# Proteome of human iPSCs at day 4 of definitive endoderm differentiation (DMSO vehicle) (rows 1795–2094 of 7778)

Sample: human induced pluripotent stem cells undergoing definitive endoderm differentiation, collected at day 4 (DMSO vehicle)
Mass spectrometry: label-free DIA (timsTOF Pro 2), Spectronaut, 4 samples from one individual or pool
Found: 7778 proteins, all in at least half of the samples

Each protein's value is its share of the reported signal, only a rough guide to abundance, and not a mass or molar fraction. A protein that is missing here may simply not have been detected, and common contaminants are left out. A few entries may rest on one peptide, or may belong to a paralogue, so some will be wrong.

SYNJ2 (Synaptojanin-2) — 93 ppm
PTCD3 (Small ribosomal subunit protein mS39) — 93 ppm
RAB5A (Ras-related protein Rab-5A) — 93 ppm
PSMG2 (Proteasome assembly chaperone 2) — 93 ppm
CASTOR2 (Cytosolic arginine sensor for mTORC1 subunit 2) — 93 ppm
EPHA2 (Ephrin type-A receptor 2) — 93 ppm
RAB21 (Ras-related protein Rab-21) — 93 ppm
AQR (RNA helicase aquarius) — 93 ppm
SNRPC (U1 small nuclear ribonucleoprotein C) — 93 ppm
EPCAM (Epithelial cell adhesion molecule) — 93 ppm
SMCHD1 (Structural maintenance of chromosomes flexible hinge domain-containing protein 1) — 93 ppm
GOLM1 (Golgi membrane protein 1) — 93 ppm
SYMPK (Symplekin) — 93 ppm
ACOX1 (Peroxisomal acyl-coenzyme A oxidase 1) — 93 ppm
BCL7C (B-cell CLL/lymphoma 7 protein family member C) — 93 ppm
PFKP (ATP-dependent 6-phosphofructokinase, platelet type) — 93 ppm
CSTF2T (Cleavage stimulation factor subunit 2 tau variant) — 93 ppm
EIF4A2 (Eukaryotic initiation factor 4A-II) — 93 ppm
OTUB1 (Ubiquitin thioesterase OTUB1) — 93 ppm
AAAS (Aladin) — 93 ppm
FLII (Protein flightless-1 homolog) — 93 ppm
SUMF2 (Inactive C-alpha-formylglycine-generating enzyme 2) — 93 ppm
NIFK (MKI67 FHA domain-interacting nucleolar phosphoprotein) — 93 ppm
LIMD2 (LIM domain-containing protein 2) — 93 ppm
EPHB3 (Ephrin type-B receptor 3) — 93 ppm
LAMTOR1 (Ragulator complex protein LAMTOR1) — 93 ppm
SMAP1 (Stromal membrane-associated protein 1) — 92 ppm
LSS (Lanosterol synthase) — 92 ppm
PLOD2 (Procollagen-lysine,2-oxoglutarate 5-dioxygenase 2) — 92 ppm
QRICH2 (Glutamine-rich protein 2) — 92 ppm
CTBP2 (C-terminal-binding protein 2) — 92 ppm
NAT10 (RNA cytidine acetyltransferase) — 92 ppm
H2AX (Histone H2AX) — 92 ppm
CHLSN (Protein cholesin) — 92 ppm
DHX30 (ATP-dependent RNA helicase DHX30) — 92 ppm
NAA10 (N-alpha-acetyltransferase 10) — 92 ppm
KEAP1 (Kelch-like ECH-associated protein 1) — 92 ppm
DCTN5 (Dynactin subunit 5) — 92 ppm
SLC12A7 (Solute carrier family 12 member 7) — 92 ppm
OGDH (2-oxoglutarate dehydrogenase complex component E1) — 92 ppm
TK1 (Thymidine kinase, cytosolic) — 92 ppm
EFCAB7 (EF-hand calcium-binding domain-containing protein 7) — 91 ppm
JPT1 (Jupiter microtubule associated homolog 1) — 91 ppm
PBXIP1 (Pre-B-cell leukemia transcription factor-interacting protein 1) — 91 ppm
POLR1C (DNA-directed RNA polymerases I and III subunit RPAC1) — 91 ppm
SMARCC2 (SWI/SNF complex subunit SMARCC2) — 91 ppm
GORASP2 (Golgi reassembly-stacking protein 2) — 91 ppm
RRM1 (Ribonucleoside-diphosphate reductase large subunit) — 91 ppm
GTF2IRD2 (General transcription factor II-I repeat domain-containing protein 2A) — 91 ppm
AGPAT1 (1-acyl-sn-glycerol-3-phosphate acyltransferase alpha) — 91 ppm
STAT2 (Signal transducer and activator of transcription 2) — 91 ppm
PDS5B (Sister chromatid cohesion protein PDS5 homolog B) — 91 ppm
UAP1 (UDP-N-acetylhexosamine pyrophosphorylase) — 91 ppm
SRCIN1 (SRC kinase signaling inhibitor 1) — 91 ppm
BCL7B (B-cell CLL/lymphoma 7 protein family member B) — 91 ppm
ARL2 (ADP-ribosylation factor-like protein 2) — 91 ppm
PLCB3 (1-phosphatidylinositol 4,5-bisphosphate phosphodiesterase beta-3) — 91 ppm
VASP (Vasodilator-stimulated phosphoprotein) — 91 ppm
LSG1 (Large subunit GTPase 1 homolog) — 90 ppm
HK1 (Hexokinase-1) — 90 ppm
SMARCD1 (SWI/SNF-related matrix-associated actin-dependent regulator of chromatin subfamily D member 1) — 90 ppm
EIF4E2 (Eukaryotic translation initiation factor 4E type 2) — 90 ppm
RBM22 (Pre-mRNA-splicing factor RBM22) — 90 ppm
ANAPC2 (Anaphase-promoting complex subunit 2) — 90 ppm
UQCR10 (Cytochrome b-c1 complex subunit 9) — 90 ppm
SPDL1 (Protein Spindly) — 90 ppm
NUDT3 (Diphosphoinositol polyphosphate phosphohydrolase 1) — 90 ppm
EIF2B4 (Translation initiation factor eIF2B subunit delta) — 90 ppm
GNL2 (Nucleolar GTP-binding protein 2) — 90 ppm
NCAPG (Condensin complex subunit 3) — 90 ppm
CFDP1 (Craniofacial development protein 1) — 90 ppm
CSDE1 (Cold shock domain-containing protein E1) — 90 ppm
DPP9 (Dipeptidyl peptidase 9) — 90 ppm
PGM2 (Phosphopentomutase) — 90 ppm
ZC4H2 (Zinc finger C4H2 domain-containing protein) — 90 ppm
EIF2B2 (Translation initiation factor eIF2B subunit beta) — 90 ppm
GTF2A1L (TFIIA-alpha and beta-like factor) — 90 ppm
UTP4 (U3 small nucleolar RNA-associated protein 4 homolog) — 90 ppm
PSME2 (Proteasome activator complex subunit 2) — 90 ppm
SRPK2 (SRSF protein kinase 2) — 90 ppm
MTCH1 (Mitochondrial carrier homolog 1) — 89 ppm
UQCC1 (Ubiquinol-cytochrome c reductase complex assembly factor 1) — 89 ppm
PSMF1 (Proteasome inhibitor PI31 subunit) — 89 ppm
EHD3 (EH domain-containing protein 3) — 89 ppm
SKIC3 (Superkiller complex protein 3) — 89 ppm
ARMC6 (Armadillo repeat-containing protein 6) — 89 ppm
PRCP (Lysosomal Pro-X carboxypeptidase) — 89 ppm
NMU (Neuromedin-U) — 89 ppm
PGM3 (Phosphoacetylglucosamine mutase) — 89 ppm
CTH (Cystathionine gamma-lyase) — 89 ppm
DCTD (Deoxycytidylate deaminase) — 89 ppm
DCUN1D1 (DCN1-like protein 1) — 89 ppm
WDR70 (WD repeat-containing protein 70) — 89 ppm
POLA1 (DNA polymerase alpha catalytic subunit) — 89 ppm
HIP1R (Huntingtin-interacting protein 1-related protein) — 89 ppm
SNRPB2 (U2 small nuclear ribonucleoprotein B'') — 89 ppm
CHD1 (Chromodomain-helicase-DNA-binding protein 1) — 89 ppm
LAMB1 (Laminin subunit beta-1) — 89 ppm
FAM98A (Protein FAM98A) — 88 ppm
RAI14 (Ankycorbin) — 88 ppm
ESYT2 (Extended synaptotagmin-2) — 88 ppm
ZFPL1 (Zinc finger protein-like 1) — 88 ppm
CLCC1 (Chloride channel CLIC-like protein 1) — 88 ppm
SPCS1 (Signal peptidase complex subunit 1) — 88 ppm
CSNK2B (Casein kinase II subunit beta) — 88 ppm
AARSD1 (Alanyl-tRNA editing protein Aarsd1) — 88 ppm
FLOT1 (Flotillin-1) — 88 ppm
GLB1 (Beta-galactosidase) — 88 ppm
MRPL13 (Large ribosomal subunit protein uL13m) — 88 ppm
SUPT6H (Transcription elongation factor SPT6) — 88 ppm
MT-CO2 (Cytochrome c oxidase subunit 2) — 88 ppm
ORC1 (Origin recognition complex subunit 1) — 88 ppm
IDH2 (Isocitrate dehydrogenase [NADP], mitochondrial) — 88 ppm
TBL1XR1 (F-box-like/WD repeat-containing protein TBL1XR1) — 88 ppm
GMPPB (Mannose-1-phosphate guanylyltransferase catalytic subunit beta) — 88 ppm
RER1 (Protein RER1) — 88 ppm
STAM (Signal transducing adapter molecule 1) — 88 ppm
CIRBP (Cold-inducible RNA-binding protein) — 87 ppm
MRPS23 (Small ribosomal subunit protein mS23) — 87 ppm
SEC63 (Translocation protein SEC63 homolog) — 87 ppm
GYS1 (Glycogen [starch] synthase, muscle) — 87 ppm
RTN3 (Reticulon-3) — 87 ppm
SKP1 (S-phase kinase-associated protein 1) — 87 ppm
GHITM (Growth hormone-inducible transmembrane protein) — 87 ppm
STK3 (Serine/threonine-protein kinase 3) — 87 ppm
GMFB (Glia maturation factor beta) — 87 ppm
CFAP20 (Cilia- and flagella-associated protein 20) — 87 ppm
KIF2C (Kinesin-like protein KIF2C) — 87 ppm
CUTA (Protein CutA) — 87 ppm
CHAF1B (Chromatin assembly factor 1 subunit B) — 87 ppm
PARD3 (Partitioning defective 3 homolog) — 87 ppm
EIF2D (Eukaryotic translation initiation factor 2D) — 87 ppm
NUP133 (Nuclear pore complex protein Nup133) — 87 ppm
UBE2E1 (Ubiquitin-conjugating enzyme E2 E1) — 87 ppm
NELFCD (Negative elongation factor C/D) — 87 ppm
GNAO1 (Guanine nucleotide-binding protein G(o) subunit alpha) — 87 ppm
PPT2 (Lysosomal thioesterase PPT2) — 87 ppm
POLR2H (DNA-directed RNA polymerases I, II, and III subunit RPABC3) — 87 ppm
MRPS27 (Small ribosomal subunit protein mS27) — 87 ppm
RBMS1 (RNA-binding motif, single-stranded-interacting protein 1) — 86 ppm
SH3GLB1 (Endophilin-B1) — 86 ppm
ATAD3A (ATPase family AAA domain-containing protein 3A) — 86 ppm
ACY1 (Aminoacylase-1) — 86 ppm
BRD3 (Bromodomain-containing protein 3) — 86 ppm
ANAPC4 (Anaphase-promoting complex subunit 4) — 86 ppm
PFKFB3 (6-phosphofructo-2-kinase/fructose-2,6-bisphosphatase 3) — 86 ppm
GAA (Lysosomal alpha-glucosidase) — 86 ppm
CDC37 (Hsp90 co-chaperone Cdc37) — 86 ppm
SRP19 (Signal recognition particle 19 kDa protein) — 86 ppm
GPX4 (Phospholipid hydroperoxide glutathione peroxidase GPX4) — 86 ppm
CCDC15 (Coiled-coil domain-containing protein 15) — 86 ppm, detected in 3 of 4
ACOT13 (Acyl-coenzyme A thioesterase 13) — 86 ppm
MTX2 (Metaxin-2) — 86 ppm
ACSL4 (Long-chain-fatty-acid--CoA ligase 4) — 86 ppm
NDUFB3 (NADH dehydrogenase [ubiquinone] 1 beta subcomplex subunit 3) — 86 ppm
BCKDHA (2-oxoisovalerate dehydrogenase subunit alpha, mitochondrial) — 86 ppm
UQCRB (Cytochrome b-c1 complex subunit 7) — 85 ppm
PITHD1 (PITH domain-containing protein 1) — 85 ppm
ENY2 (Transcription and mRNA export factor ENY2) — 85 ppm
SPIN1 (Spindlin-1) — 85 ppm
ZC3H15 (Zinc finger CCCH domain-containing protein 15) — 85 ppm
CDK11B (Cyclin-dependent kinase 11B) — 85 ppm
PICALM (Phosphatidylinositol-binding clathrin assembly protein) — 85 ppm
GLMN (Glomulin) — 85 ppm
CTPS1 (CTP synthase 1) — 85 ppm
RAVER1 (Ribonucleoprotein PTB-binding 1) — 85 ppm
PUM1 (Pumilio homolog 1) — 85 ppm
CDC123 (Translation initiation factor eIF2 assembly protein) — 85 ppm
AK3 (GTP:AMP phosphotransferase AK3, mitochondrial) — 85 ppm
APOBEC3C (DNA dC->dU-editing enzyme APOBEC-3C) — 85 ppm
MRPL23 (Large ribosomal subunit protein uL23m) — 85 ppm
UBE2O ((E3-independent) E2 ubiquitin-conjugating enzyme) — 85 ppm
PCBD1 (Pterin-4-alpha-carbinolamine dehydratase) — 85 ppm
MCCC2 (Methylcrotonoyl-CoA carboxylase beta chain, mitochondrial) — 84 ppm
PPID (Peptidyl-prolyl cis-trans isomerase D) — 84 ppm
SLK (STE20-like serine/threonine-protein kinase) — 84 ppm
GFPT2 (Glutamine--fructose-6-phosphate aminotransferase [isomerizing] 2) — 84 ppm
GTF2E2 (Transcription initiation factor IIE subunit beta) — 84 ppm
EXOSC5 (Exosome complex component RRP46) — 84 ppm
RGPD4 (RanBP2-like and GRIP domain-containing protein 4) — 84 ppm
PRKCI (Protein kinase C iota type) — 84 ppm
DAZAP1 (DAZ-associated protein 1) — 84 ppm
SH3GLB2 (Endophilin-B2) — 84 ppm
RANBP3 (Ran-binding protein 3) — 84 ppm
PRPF38B (Pre-mRNA-splicing factor 38B) — 84 ppm
PRKAR1A (cAMP-dependent protein kinase type I-alpha regulatory subunit) — 84 ppm
LETM1 (Mitochondrial proton/calcium exchanger protein) — 84 ppm
CGGBP1 (CGG triplet repeat-binding protein 1) — 84 ppm
PRKACA (cAMP-dependent protein kinase catalytic subunit alpha) — 84 ppm
SPCS3 (Signal peptidase complex subunit 3) — 84 ppm
NDUFA12 (NADH dehydrogenase [ubiquinone] 1 alpha subcomplex subunit 12) — 84 ppm
PHF5A (PHD finger-like domain-containing protein 5A) — 84 ppm
SUPT5H (Transcription elongation factor SPT5) — 84 ppm
DDX19B (ATP-dependent RNA helicase DDX19B) — 84 ppm
SYNJ2BP (Synaptojanin-2-binding protein) — 84 ppm
CHDH (Choline dehydrogenase, mitochondrial) — 84 ppm, detected in 2 of 4
COPS6 (COP9 signalosome complex subunit 6) — 84 ppm
TMED5 (Transmembrane emp24 domain-containing protein 5) — 84 ppm
ERLIN1 (Erlin-1) — 84 ppm
CHTOP (Chromatin target of PRMT1 protein) — 83 ppm
CNOT1 (CCR4-NOT transcription complex subunit 1) — 83 ppm
ATAT1 (Alpha-tubulin N-acetyltransferase 1) — 83 ppm
ZFR (Zinc finger RNA-binding protein) — 83 ppm
FGF13 (Fibroblast growth factor 13) — 83 ppm, detected in 3 of 4
ARPC5L (Actin-related protein 2/3 complex subunit 5-like protein) — 83 ppm
SALL3 (Sal-like protein 3) — 83 ppm
SELENOH (Selenoprotein H) — 83 ppm
CCDC83 (Coiled-coil domain-containing protein 83) — 83 ppm
EMC3 (ER membrane protein complex subunit 3) — 83 ppm
YTHDF3 (YTH domain-containing family protein 3) — 83 ppm
DCAF17 (DDB1- and CUL4-associated factor 17) — 83 ppm
TAF1 (Transcription initiation factor TFIID subunit 1) — 83 ppm
TMEM14DP/TMEM14B (Transmembrane protein 14DP) — 83 ppm
CTBP1 (C-terminal-binding protein 1) — 83 ppm
ECHDC1 (Ethylmalonyl-CoA decarboxylase) — 83 ppm
M6PR (Cation-dependent mannose-6-phosphate receptor) — 83 ppm
NUP50 (Nuclear pore complex protein Nup50) — 83 ppm
PABPN1 (Polyadenylate-binding protein 2) — 83 ppm
NDUFS2 (NADH dehydrogenase [ubiquinone] iron-sulfur protein 2, mitochondrial) — 83 ppm
EIF5 (Eukaryotic translation initiation factor 5) — 83 ppm
MAPK9 (Mitogen-activated protein kinase 9) — 83 ppm
CLINT1 (Clathrin interactor 1) — 82 ppm
TFAM (Transcription factor A, mitochondrial) — 82 ppm
PEF1 (Peflin) — 82 ppm
RPL36AL (Ribosomal protein eL42-like) — 82 ppm
MDC1 (Mediator of DNA damage checkpoint protein 1) — 82 ppm
PDE12 (2',5'-phosphodiesterase 12) — 82 ppm
CSNK1E (Casein kinase I isoform epsilon) — 82 ppm
PBRM1 (Protein polybromo-1) — 82 ppm
SEC24A (Protein transport protein Sec24A) — 82 ppm
MAP2K2 (Dual specificity mitogen-activated protein kinase kinase 2) — 82 ppm
GAR1 (H/ACA ribonucleoprotein complex subunit 1) — 82 ppm
COLEC12 (Collectin-12) — 82 ppm
OSBPL9 (Oxysterol-binding protein-related protein 9) — 82 ppm
DVL2 (Segment polarity protein dishevelled homolog DVL-2) — 82 ppm
ATP5PB (ATP synthase peripheral stalk subunit b, mitochondrial) — 82 ppm
TAB1 (TGF-beta-activated kinase 1 and MAP3K7-binding protein 1) — 82 ppm
DNAH8 (Dynein axonemal heavy chain 8) — 82 ppm
VMA21 (Vacuolar ATPase assembly integral membrane protein VMA21) — 82 ppm
CWF19L2 (CWF19-like protein 2) — 82 ppm
CAPZA2 (F-actin-capping protein subunit alpha-2) — 82 ppm
GAK (Cyclin-G-associated kinase) — 82 ppm
TIAL1 (Nucleolysin TIAR) — 82 ppm
SH3BGRL (Adapter SH3BGRL) — 82 ppm
ZCCHC8 (Zinc finger CCHC domain-containing protein 8) — 81 ppm
SLC1A5 (Neutral amino acid transporter B(0)) — 81 ppm
NELFE (Negative elongation factor E) — 81 ppm
NRDC (Nardilysin) — 81 ppm
PSME4 (Proteasome activator complex subunit 4) — 81 ppm
MAPK8 (Mitogen-activated protein kinase 8) — 81 ppm
ACAD11 (Acyl-CoA dehydrogenase family member 11) — 81 ppm
IK (Protein Red) — 81 ppm
DIABLO (Diablo IAP-binding mitochondrial protein) — 81 ppm
TSNAX (Translin-associated protein X) — 81 ppm
TRIP12 (E3 ubiquitin-protein ligase TRIP12) — 81 ppm
ARL6IP6 (ADP-ribosylation factor-like protein 6-interacting protein 6) — 81 ppm
AMMECR1 (Nuclear protein AMMECR1) — 81 ppm
GNL3L (Guanine nucleotide-binding protein-like 3-like protein) — 81 ppm
SEMA4C (Semaphorin-4C) — 81 ppm
MCMBP (Mini-chromosome maintenance complex-binding protein) — 81 ppm
PTP4A2 (Protein tyrosine phosphatase type IVA 2) — 81 ppm
IFT27 (Intraflagellar transport protein 27 homolog) — 81 ppm
ETFB (Electron transfer flavoprotein subunit beta) — 81 ppm
RRS1 (Ribosome biogenesis regulatory protein homolog) — 81 ppm
MGST1 (Microsomal glutathione S-transferase 1) — 81 ppm
THOC6 (THO complex subunit 6) — 81 ppm
MAPKAPK2 (MAP kinase-activated protein kinase 2) — 81 ppm
CDIPT (CDP-diacylglycerol--inositol 3-phosphatidyltransferase) — 81 ppm
HEBP2 (Heme-binding protein 2) — 81 ppm
PDS5A (Sister chromatid cohesion protein PDS5 homolog A) — 80 ppm
MICAL1 ([F-actin]-monooxygenase MICAL1) — 80 ppm
CDC42EP1 (Cdc42 effector protein 1) — 80 ppm
NDUFV1 (NADH dehydrogenase [ubiquinone] flavoprotein 1, mitochondrial) — 80 ppm
CCKBR (Gastrin/cholecystokinin type B receptor) — 80 ppm
GPHN (Gephyrin) — 80 ppm
AAGAB (Alpha- and gamma-adaptin-binding protein p34) — 80 ppm
SCO1 (Protein SCO1 homolog, mitochondrial) — 80 ppm
LUC7L3 (Luc7-like protein 3) — 80 ppm
NFKB2 (Nuclear factor NF-kappa-B p100 subunit) — 80 ppm
UNC50 (Protein unc-50 homolog) — 80 ppm
COX4I1 (Cytochrome c oxidase subunit 4 isoform 1, mitochondrial) — 80 ppm
USP47 (Ubiquitin carboxyl-terminal hydrolase 47) — 80 ppm
CTSB (Cathepsin B) — 80 ppm
PGP (Glycerol-3-phosphate phosphatase) — 80 ppm
ZC3H14 (Zinc finger CCCH domain-containing protein 14) — 80 ppm
PPIC (Peptidyl-prolyl cis-trans isomerase C) — 80 ppm
PCM1 (Pericentriolar material 1 protein) — 80 ppm
RRM2B (Ribonucleoside-diphosphate reductase subunit M2 B) — 80 ppm
PPP6C (Serine/threonine-protein phosphatase 6 catalytic subunit) — 80 ppm
PREX1 (Phosphatidylinositol 3,4,5-trisphosphate-dependent Rac exchanger 1 protein) — 80 ppm
AIP (AH receptor-interacting protein) — 79 ppm
MYO1C (Unconventional myosin-Ic) — 79 ppm
RNF220 (E3 ubiquitin-protein ligase RNF220) — 79 ppm
THOC2 (THO complex subunit 2) — 79 ppm
CEP85 (Centrosomal protein of 85 kDa) — 79 ppm
GTF2E1 (General transcription factor IIE subunit 1) — 79 ppm
INPP5F (Phosphatidylinositide phosphatase SAC2) — 79 ppm
LSM8 (U6 snRNA-associated Sm-like protein LSm8) — 79 ppm
ARPC5 (Actin-related protein 2/3 complex subunit 5) — 79 ppm
RASA1 (Ras GTPase-activating protein 1) — 79 ppm